## SRPK2 SRSF protein kinase 2, Homo sapiens (entries 1 to 204 of 613)

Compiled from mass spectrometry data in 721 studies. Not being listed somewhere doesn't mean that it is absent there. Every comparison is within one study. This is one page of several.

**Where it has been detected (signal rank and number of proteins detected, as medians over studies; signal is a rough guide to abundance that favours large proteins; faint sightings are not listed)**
* KCNR cells  rank 860 of 8700 (1 study)
* MEL202 R625G-DEG cells  rank 830 of 7900 (1 study)
* Mast97 cells  rank 1000 of 8700 (1 study)
* MAST109 cells  rank 1000 of 8700 (1 study)
* cultured breast cell line  rank 1000 of 6900 (1 study)
* soleus muscle  rank 1000 of 5800 (1 study)
* cortical organoids  rank 970 of 4900 (3 studies, 890 to 1900)
* low-density neutrophils  rank 860 of 3200 (1 study)
* myotubes  rank 1100 of 4800 (1 study)
* Flp-In T-REx 293 cells  rank 1500 of 8300 (1 study)
* CHP-212 cells  rank 740 of 1900 (1 study)
* HCCLM3 cells  rank 1300 of 5800 (1 study)
* prefrontal cortex  rank 1600 of 8500 (1 study)
* hippocampal graft (Homo sapiens with Mus musculus)  rank 1600 of 7600 (1 study)
* NCI-H929 cells  rank 1700 of 8500 (1 study)
* EBC-1 cells  rank 1600 of 7100 (1 study)
* iPSC-derived dopaminergic neurons  rank 1800 of 8800 (1 study)
* MOLT-4 cells  rank 1400 of 5600 (2 studies, 1300 to 1500)
* premotor cortex  rank 1200 of 3700 (1 study)
* SW480 and SW620 cells  rank 1200 of 3700 (1 study)
* 1BR3-hTERT cells  rank 1700 of 7400 (1 study)
* testis  rank 1500 of 5700 (1 study)
* 451Lu cells  rank 1300 of 4000 (1 study)
* HFFF-TERT fibroblasts (Homo sapiens with human cytomegalovirus)  rank 1600 of 5800 (1 study)
* SCaBER cells  rank 1600 of 5400 (1 study)
* LM2 cells  rank 1800 of 7400 (1 study)
* iPSC-derived neuronal cells  rank 1900 of 7600 (1 study)
* SH-SY5Y cells  rank 1900 of 7500 (13 studies, middle half 1700 to 2200)
* melanoma tumor  rank 1100 of 2700 (1 study)
* NB1 cells  rank 2000 of 8300 (2 studies, 2000 to 2100)
* CD4+ T cells  rank 2000 of 7700 (2 studies, 1800 to 2200)
* lymphoma cell lines  rank 2200 of 9100 (1 study)
* Ewing sarcoma cells  rank 1900 of 7300 (1 study)
* CA1 region of hippocampus  rank 1700 of 5300 (1 study)
* GSC456 glioblastoma stem cells  rank 1900 of 7000 (1 study)
* iPSC-derived cortical neurons  rank 1700 of 5500 (2 studies, 1000 to 2400)
* fibroblasts (Homo sapiens with Human betaherpesvirus 5)  rank 1900 of 6900 (1 study)
* NALM-6 cells  rank 2100 of 8100 (1 study)
* RC-K8 cells  rank 2100 of 7800 (1 study)
* iPSC-derived retinal pigment epithelium  rank 2100 of 7600 (1 study)
* embryoid bodies  rank 2100 of 7200 (1 study)
* KMS-34 cells  rank 1700 of 4700 (1 study)
* 1321N1 cells  rank 2500 of 11000 (1 study)
* MNT-1 cells  rank 1900 of 5800 (2 studies, 1400 to 2300)
* dentate gyrus  rank 1700 of 4900 (1 study)
* dorsolateral prefrontal cortex  rank 1300 of 2800 (1 study)
* A549 cells (Homo sapiens with Human adenovirus C serotype 5)  rank 1800 of 5600 (1 study)
* Purkinje cells  rank 1400 of 3400 (1 study)
* mammary xenograft tumor (Homo sapiens with Mus musculus)  rank 2200 of 8100 (1 study)
* MM.1S cells  rank 1800 of 5400 (7 studies, 1100 to 2500)
* LNCaP AI cells  rank 2100 of 6700 (1 study)
* A-498 cells  rank 2200 of 7400 (1 study)
* trophectoderm-like cells  rank 2300 of 8600 (1 study)
* MD55A3 cells  rank 2200 of 7700 (1 study)
* SaOS-2 cells  rank 2100 of 7000 (1 study)
* GAMG cells  rank 2100 of 7000 (2 studies, 1700 to 2500)
* WM-266-4 cells  rank 1300 of 2500 (1 study)
* TIG-3 cells  rank 2100 of 6700 (1 study)
* midbrain organoids  rank 1700 of 4400 (2 studies, 1500 to 1900)
* HFFF2 cells (Homo sapiens with Human betaherpesvirus 5)  rank 2100 of 6800 (1 study)
* cerebral cortex  rank 1900 of 5500 (4 studies, 1600 to 2200)
* SW480 cells  rank 2100 of 6700 (8 studies, middle half 1700 to 2600)
* fibroblasts (Homo sapiens with human cytomegalovirus)  rank 2100 of 6600 (1 study)
* PNT1A cells  rank 1900 of 5300 (1 study)
* ARPE-19 cells  rank 2400 of 8300 (1 study)
* HMC3 cells  rank 2400 of 8200 (1 study)
* telencephalic organoids  rank 2100 of 5900 (1 study)
* A549-hACE2 cells (Homo sapiens with Severe acute respiratory syndrome coronavirus 2)  rank 2200 of 6700 (1 study)
* KM12 cells  rank 2200 of 6700 (1 study)
* SEM cells  rank 2400 of 8100 (1 study)
* RPMI-8226 cells  rank 1800 of 4500 (2 studies, 980 to 2700)
* UM-UC-3 cells  rank 2000 of 5200 (1 study)
* Jurkat cells  rank 2100 of 5600 (17 studies, middle half 1300 to 2200)
* gastric cancer cell lines  rank 2400 of 7500 (1 study)
* UPMM3 cells  rank 1600 of 3200 (1 study)
* T cells  rank 2000 of 5300 (2 studies)
* Ewing sarcoma xenograft tumors (Homo sapiens with Mus musculus)  rank 2100 of 5600 (1 study)
* MCF7 and T47D cells  rank 2400 of 7400 (1 study)
* cerebral organoids  rank 2300 of 6500 (6 studies, 1300 to 3200)
* SCC13 cells  rank 1900 of 4400 (1 study)
* AMO-1 cells  rank 1800 of 3900 (2 studies, 1400 to 2200)
* perirhinal cortex  rank 2000 of 4900 (1 study)
* pancreatic neuroendocrine neoplasm  rank 2400 of 7000 (1 study)
* BJ-5ta cells  rank 2300 of 6400 (1 study)
* induced neurons  rank 2400 of 6700 (4 studies, 1900 to 2600)
* SK-MEL-28 cells  rank 3000 of 11000 (1 study)
* A549 cells (Homo sapiens with Severe acute respiratory syndrome coronavirus 2)  rank 2200 of 6000 (2 studies, 1600 to 2900)
* A549-hACE2 cells  rank 2400 of 6700 (1 study)
* substantia nigra  rank 2100 of 5000 (2 studies, 1700 to 2500)
* MFM223 and MDA-MB-231 cells  rank 2400 of 6900 (1 study)
* RKO cells  rank 2400 of 6500 (6 studies, 1000 to 4800)
* Merkel cell carcinoma xenograft tumor (Homo sapiens with Mus musculus)  rank 3000 of 11000 (1 study)
* SW1990 cells  rank 2500 of 7000 (1 study)
* skin fibroblasts  rank 2100 of 4900 (4 studies, 1500 to 2600)
* colon organoids  rank 2600 of 7500 (1 study)
* H9 embryonic stem cells  rank 2000 of 4600 (1 study)
* neurons  rank 2300 of 5800 (1 study)
* entorhinal cortex  rank 2100 of 4800 (1 study)
* MCF-7 cells  rank 2400 of 6400 (21 studies, middle half 2100 to 2600)
* fibroblasts (Homo sapiens with Murine respirovirus)  rank 2600 of 7300 (1 study)
* glioblastoma cells  rank 2500 of 6800 (4 studies, 2000 to 3000)
* hippocampus  rank 1900 of 4200 (3 studies, 1500 to 2700)
* iPSC-derived neural cells  rank 2700 of 8300 (1 study)
* HUVEC  rank 2800 of 8500 (3 studies, 2600 to 3300)
* embryonic stem cells  rank 2700 of 8100 (4 studies, 1500 to 4200)
* olfactory bulb  rank 1800 of 3300 (1 study)
* NCI-H23 cells  rank 2400 of 6100 (2 studies, 920 to 3800)
* differentiated neural progenitor cells  rank 2300 of 5900 (1 study)
* neural progenitor cells  rank 2600 of 7300 (3 studies, 2100 to 2700)
* frontal lobe  rank 1700 of 3000 (1 study)
* medulloblastoma tumor  rank 2800 of 8300 (1 study)
* cholangiocytes  rank 2700 of 7500 (1 study)
* 22Rv1 cells  rank 2300 of 5600 (6 studies, 1800 to 3800)
* medulloblastoma  rank 2700 of 7700 (2 studies)
* MIA PaCa-2 cells  rank 2400 of 6100 (7 studies, 1900 to 3300)
* HEK293 Flp-In cells  rank 2800 of 8400 (1 study)
* patient-derived glioblastoma cells  rank 2000 of 4100 (1 study)
* T-REx-293 cells  rank 2600 of 7100 (2 studies, 2400 to 2800)
* HFFF2 cells  rank 2500 of 6700 (1 study)
* naive pluripotent stem cells  rank 2000 of 4300 (1 study)
* SK-MEL-2 cells  rank 2500 of 6600 (1 study)
* OCI cells  rank 1600 of 2600 (1 study)
* AML cells  rank 2500 of 6600 (1 study)
* astrocytes  rank 2200 of 4800 (2 studies, 1700 to 2600)
* fibroblasts  rank 2600 of 6800 (5 studies, 1800 to 3700)
* breast tumor  rank 2000 of 4000 (2 studies, 2000 to 2100)
* LN-18 cells  rank 1500 of 2300 (1 study)
* adipose-derived stem cells  rank 1800 of 3100 (1 study)
* valve interstitial cells  rank 2800 of 7600 (1 study)
* VCaP cells  rank 2500 of 6300 (2 studies, 990 to 4000)
* K029A cells  rank 2600 of 6600 (1 study)
* NCI-H1650 cells  rank 1800 of 3300 (1 study)
* ERα-CALUX cells  rank 2200 of 4700 (1 study)
* prostate cancer cells  rank 3100 of 9600 (1 study)
* neural stem cells  rank 2900 of 8400 (2 studies, 1900 to 4000)
* tumor pericytes  rank 2400 of 5600 (1 study)
* LGG275 astrocytoma cells  rank 2300 of 5300 (1 study)
* induced pluripotent stem cells  rank 2800 of 7700 (15 studies, middle half 2400 to 3200)
* DLD-1 cells  rank 2800 of 7800 (4 studies, 2100 to 4000)
* HPAC cells  rank 2500 of 6100 (1 study)
* iPSC-derived cardiomyocytes  rank 2600 of 6400 (4 studies, 990 to 3500)
* PSN1 cells  rank 3000 of 8900 (1 study)
* HFF-1 cells  rank 2700 of 7200 (2 studies, 2600 to 2900)
* ovarian clear cell carcinoma cells  rank 2500 of 6100 (1 study)
* BT-474 cells  rank 2900 of 8000 (2 studies, 2800 to 3000)
* brain organoids (Homo sapiens with Oropouche virus)  rank 2300 of 5200 (1 study)
* Flp-In 293 cells  rank 2800 of 7700 (1 study)
* 92-1 cells  rank 1800 of 2900 (1 study)
* OPM-2 cells  rank 2900 of 8100 (1 study)
* kidney tubular epithelial cells  rank 3100 of 9200 (1 study)
* MRC-5 cells (Homo sapiens with Simian adenovirus Y25 with Severe acute respiratory syndrome coronavirus 2)  rank 2500 of 5900 (1 study)
* CD8+ CAR-T cells  rank 2600 of 6400 (1 study)
* brain  rank 2300 of 5100 (3 studies, 1900 to 2400)
* A549 cells (Homo sapiens with Simian adenovirus Y25 with Severe acute respiratory syndrome coronavirus 2)  rank 2600 of 6400 (1 study)
* A2780 cells  rank 2600 of 6300 (2 studies, 2300 to 2900)
* double-positive cells  rank 2500 of 5800 (1 study)
* prostate cancer organoids  rank 2800 of 7100 (1 study)
* JJN-3 cells  rank 3000 of 8400 (1 study)
* CHLA-266 cells  rank 1700 of 2700 (1 study)
* OE33 cells  rank 2400 of 5500 (1 study)
* tumor  rank 2600 of 6200 (1 study)
* MDA-MB-231 cells  rank 2600 of 6000 (14 studies, middle half 2100 to 3600)
* DU145 cells  rank 2600 of 6200 (2 studies, 1400 to 3800)
* HFFF-TERT fibroblasts  rank 2800 of 6900 (2 studies, 1900 to 3600)
* T24 cells  rank 2900 of 7700 (2 studies, 2900 to 3000)
* melanoma  rank 2900 of 7400 (2 studies, 2700 to 3000)
* K562 cells  rank 2600 of 6200 (19 studies, middle half 2200 to 3200)
* DAOY cells  rank 2600 of 5900 (2 studies, 2100 to 3000)
* HEK293 cells  rank 2700 of 6500 (40 studies, middle half 2200 to 3300)
* blood neutrophils  rank 2200 of 4100 (5 studies, 1400 to 3000)
* OVSAHO cells  rank 2400 of 5000 (1 study)
* A549 cells (Homo sapiens with Influenza A virus)  rank 3100 of 8600 (3 studies, 2800 to 3400)
* WM239A cells  rank 2900 of 7200 (1 study)
* skin-derived mast cells  rank 2200 of 4100 (1 study)
* MRC-5 cells  rank 2600 of 5900 (1 study)
* dermal microvascular endothelial cells  rank 2800 of 6700 (2 studies, 2000 to 3600)
* neutrophils  rank 1900 of 3200 (3 studies, 450 to 2600)
* temporal cortex  rank 2400 of 4800 (2 studies, 2300 to 2400)
* RD cells  rank 3000 of 7700 (2 studies, 2800 to 3200)
* peripheral blood mononuclear cells  rank 2700 of 6100 (4 studies, 2200 to 3300)
* KARPAS-45 cells  rank 2000 of 3400 (1 study)
* brainstem organoids  rank 1900 of 3000 (1 study)
* H441 cells  rank 3000 of 7700 (2 studies, 2700 to 3400)
* choroid plexus organoids  rank 2700 of 6300 (1 study)
* HFFF-TERT fibroblasts (Homo sapiens with Human betaherpesvirus 5)  rank 2900 of 7000 (2 studies, 2000 to 3800)
* MOLM-13 cells  rank 2800 of 6600 (2 studies, 2600 to 3000)
* LM3 cells  rank 2500 of 5300 (1 study)
* pancreatic cancer cells  rank 2900 of 7000 (2 studies, 2200 to 3600)
* HaCaT cells  rank 3200 of 8400 (3 studies, 2700 to 3800)
* U-87 MG cells  rank 3000 of 7400 (3 studies, 1700 to 4300)
* memory T cells  rank 2600 of 5500 (1 study)
* iPSC-derived neurons  rank 2900 of 6800 (6 studies, 2000 to 3200)
* HEK293T cells  rank 2700 of 6200 (31 studies, middle half 2400 to 3400)
* cultured cancer cells  rank 3200 of 8300 (1 study)
* iPS cells  rank 2300 of 4300 (3 studies, 2300 to 3300)
* Huh7 cells (Homo sapiens with MERS coronavirus)  rank 2900 of 6900 (1 study)
* A549 cells  rank 2800 of 6500 (21 studies, middle half 2400 to 3300)
* urothelial cells  rank 3100 of 7500 (1 study)
* placenta barrier model  rank 3000 of 7000 (1 study)
* HFFF-TERT fibroblasts (Homo sapiens with Vaccinia virus)  rank 2900 of 6900 (2 studies, 1900 to 3900)
* SK-N-SH cells  rank 2000 of 3300 (1 study)
* BT-20 cells  rank 2700 of 6000 (2 studies, 2300 to 3200)
* T47D cells  rank 2600 of 5300 (2 studies, 2000 to 3200)
* P12-ICHIKAWA cells  rank 2000 of 3300 (1 study)